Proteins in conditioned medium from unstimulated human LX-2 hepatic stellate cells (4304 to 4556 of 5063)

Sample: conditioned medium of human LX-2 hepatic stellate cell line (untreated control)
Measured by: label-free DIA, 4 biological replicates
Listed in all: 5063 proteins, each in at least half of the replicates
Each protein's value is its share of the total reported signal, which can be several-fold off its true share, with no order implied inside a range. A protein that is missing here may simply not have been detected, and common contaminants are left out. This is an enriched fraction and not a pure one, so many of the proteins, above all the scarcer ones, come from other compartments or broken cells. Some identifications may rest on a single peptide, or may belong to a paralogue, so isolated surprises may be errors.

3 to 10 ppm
Gene,Annotated in
AARS2,mitochondrion
ABRAXAS1,nucleus
ACSF2,mitochondrion
ADGRL2,postsynaptic cell membrane
AFG3L2,mitochondrion
AKAP1,mitochondrion
AKAP11,cytoplasm and cytoskeleton
ALDOB,cytoplasm and cytosol
ANKRD40,
ANKRD44,
AP1G2,Golgi and cytoplasmic vesicle membrane
AP4S1,Golgi
ARB2A,nucleus and cytoplasm
ARFGAP2,cytoplasm and Golgi
ARHGEF18,cytoplasm and cytoskeleton
ARHGEF28,cytoplasm and cell membrane
ASCC3,nucleus and cytoplasm
ATF6,endoplasmic reticulum and Golgi
ATL1,endoplasmic reticulum and Golgi
BAP1,cytoplasm and nucleus
BCL7C,
BMP2K,nucleus
BMS1,nucleus and nucleolus
C1orf122,
CABS1,cytoplasm and mitochondrion
CACNA1B,membrane
CASC3,cytoplasm and perinuclear region
CASKIN2,cytoplasm
CC2D2A,cytoplasm and cytoskeleton
CCDC126,secreted
CCNY,cell membrane and nucleus
CDC42BPA,cytoplasm and cell projection
CDKN2AIP,nucleus and nucleoplasm
CDYL,nucleus and chromosome
CEBPZ,nucleus
CEMIP,nucleus and cytoplasm
CEMIP2,cell membrane
CENPC,nucleus and chromosome
CEP97,cytoplasm and cytoskeleton
CETN3,cytoplasm and cytoskeleton
CGREF1,secreted
CHAC2,cytoplasm and cytosol
CLGN,endoplasmic reticulum
CLIC6,cytoplasm and cell membrane
CNOT11,cytoplasm and nucleus
CNTNAP1,membrane and cell junction
COG3,Golgi
COG7,Golgi
COG8,Golgi
COL4A3,secreted and extracellular space
CPED1,
CRMP1,cytoplasm and cytoskeleton
CROT,peroxisome
CSNK1G3,cytoplasm
CUX1,nucleus
CYHR1,
DCAF11,
DDX10,cytoplasm and nucleus
DDX55,nucleus and nucleoplasm
DGKB,postsynaptic cell membrane and cell membrane
DHX38,nucleus
DHX40,
DIP2A,cell membrane and mitochondrion
DNAH17,cytoplasm and cytoskeleton
DNAJC5,cytoplasm and cytosol
DOCK5,cytoplasm and cell membrane
DOP1A,Golgi
DPP7,lysosome and cytoplasmic vesicle
DPT,secreted and extracellular space
EFCAB14,
EGLN1,cytoplasm and nucleus
EIF1B,
EIF2AK3,endoplasmic reticulum
EMC1,endoplasmic reticulum
ENGASE,cytoplasm and cytosol
ENPP1,cell membrane and basolateral cell membrane
ENPP4,cell membrane
EPG5,cytoplasm and perinuclear region
ERLIN1,endoplasmic reticulum
EXOC8,cytoplasm and perinuclear region
F3,membrane and secreted
FAM111A,nucleus and chromosome
FAM171A2,membrane
FEZ2,
FGFR1,cell membrane and nucleus
FHOD1,cytoplasm and cytoskeleton
FNBP1,cytoplasm and cytoskeleton
GALK2,
GEMIN8,nucleus and gem
GNG2,cell membrane
GOLPH3L,Golgi
GPR180,membrane
GPRIN1,cell membrane and cell projection
HAUS2,cytoplasm and cytoskeleton
HEATR5B,cytoplasm and perinuclear region
HECTD4,membrane
HLTF,cytoplasm and nucleus
HMGN5,nucleus
ICAM5,membrane
IFT27,cell projection and cilium
IL10RB,membrane
INPP4A,early endosome membrane and recycling endosome membrane
INPP5K,endoplasmic reticulum and cytoplasm
INTS11,nucleus and cytoplasm
IRF2BP1,nucleus
ISCA2,mitochondrion
ISCU,mitochondrion and cytoplasm
ITGB4,cell membrane and cell junction
KAT2A,nucleus and chromosome
KCTD9,
KRI1,
KRR1,nucleus and nucleolus
LAGE3,cytoplasm and nucleus
LRCH3,cytoplasm
LRCH4,cell membrane
LRSAM1,cytoplasm
LYPLAL1,cytoplasm and cytosol
LYRM4,mitochondrion and nucleus
LYRM7,mitochondrion
MACO1,nucleus and cell projection
MAD1L1,nucleus and chromosome
MAP2K4,cytoplasm and nucleus
MAPT,cytoplasm and cytosol
MAU2,nucleus and nucleoplasm
MCM3AP,nucleus and nuclear pore complex
MED12,nucleus
MED13L,nucleus
MED16,nucleus
MED8,nucleus
MIA3,endoplasmic reticulum
MICAL3,cytoplasm and cell cortex
MILR1,cell membrane
MORC2,nucleus and cytoplasm
MPHOSPH10,nucleus and nucleolus
MRPS34,mitochondrion
MSH3,
MTHFD2,mitochondrion
NARS2,mitochondrion
NBEA,cytoplasm and membrane
NCAPH2,nucleus and chromosome
NHSL3,
NRG1,cell membrane and secreted
NT5DC3,
NTMT1,nucleus
NUB1,nucleus
NUDT4B/NUDT4,cytoplasm
OARD1,nucleus and nucleoplasm
ORC2,nucleus
PACS2,endoplasmic reticulum and mitochondrion
PALS1,Golgi and cell membrane
PANK2,mitochondrion and nucleus
PBXIP1,cytoplasm and cytoskeleton
PCCA,mitochondrion
PCCB,mitochondrion
PCF11,nucleus
PDGFB,secreted
PDP1,mitochondrion
PGAM5,mitochondrion
PHKB,cell membrane
PIP4K2B,endoplasmic reticulum and cell membrane
POLR1A,nucleus and nucleolus
POLR3C,nucleus
POLR3E,nucleus
POMK,endoplasmic reticulum
PPAN,nucleus and nucleolus
PPP4R3B,cytoplasm and cytoskeleton
PRG4,secreted
PTCD3,mitochondrion
PTGR2,cytoplasm
PTK2B,cytoplasm and perinuclear region
RAB27B,membrane and late endosome
RAB2B,cell membrane and endoplasmic reticulum
RABGEF1,cytoplasm and early endosome
RAF1,cytoplasm and cell membrane
RANGRF,nucleus and cytoplasm
RARS2,mitochondrion
RBM19,nucleus and nucleolus
RBM28,nucleus and nucleolus
RBM5,nucleus
REEP4,endoplasmic reticulum
RELL1,cell membrane
REPS1,membrane and clathrin-coated pit
RIOX2,nucleus and nucleolus
RMND5A,nucleus and nucleoplasm
ROR1,membrane and cell projection
RPS4Y1,
RRP8,nucleus and nucleolus
RSPRY1,secreted
RTN4R,cell membrane and membrane raft
RYBP,nucleus and cytoplasm
SAC3D1,cytoplasm and cytoskeleton
SBF1,cytoplasm and perinuclear region
SCAI,membrane and nucleus
SCARF2,membrane
SCUBE1,secreted and cell membrane
SEMA4D,cell membrane
SEPHS2,
SETD1A,nucleus and chromosome
SGF29,nucleus
SHTN1,perikaryon and cell projection
SLC2A3/SLC2A14,cell membrane and perikaryon
SLC35A4,mitochondrion
SLC4A7,basolateral cell membrane and apical cell membrane
SMC5,nucleus and chromosome
SNF8,cytoplasm and endosome membrane
SNX16,early endosome membrane and late endosome membrane
SPC25,nucleus and chromosome
SRGAP1,
SRPRB,endoplasmic reticulum
SSR1,endoplasmic reticulum
SSR3,endoplasmic reticulum
SSR4,endoplasmic reticulum
ST6GALNAC5,Golgi
STARD10,cell projection and cilium
STARD13,cytoplasm and membrane
STAT2,cytoplasm and nucleus
STX16,Golgi and cytoplasm
STX17,endoplasmic reticulum and smooth endoplasmic reticulum membrane
STX6,Golgi and recycling endosome membrane
SUPV3L1,nucleus and mitochondrion
TAB2,membrane and endosome membrane
TAF4,nucleus
TAF5,nucleus
TAF9/TAF9B,nucleus
TBC1D10A,cell projection and microvillus
TBL1X/TBL1Y,nucleus
TDP2,nucleus and pml body
TIMM10,mitochondrion
TLK2,nucleus and nucleoplasm
TNRC6B,cytoplasm and p-body
TOP3A,mitochondrion
TRAF2,cytoplasm
TRMT10A,nucleus and nucleolus
TRMT10C,mitochondrion
TULP1,cytoplasm and cell membrane
UACA,nucleus and cytoplasm
UBE2J1,endoplasmic reticulum
UBL5,cytoplasm and nucleus
UBTD2,cytoplasm
USP17L3/USP17L4/USP17L5/…,nucleus and endoplasmic reticulum
USP46,cytoplasm
UTP14A,nucleus and nucleolus
UVRAG,late endosome and lysosome
VCAM1,cell membrane and secreted
VPS13A,mitochondrion and endoplasmic reticulum
VPS37A,late endosome membrane and nucleus
VPS37B,late endosome membrane
WNK2,cytoplasm and cell membrane
WNK4,cell junction and tight junction
YTHDC1,nucleus
YTHDF1,cytoplasm and p-body
ZMPSTE24,endoplasmic reticulum and nucleus
ZNF787,nucleus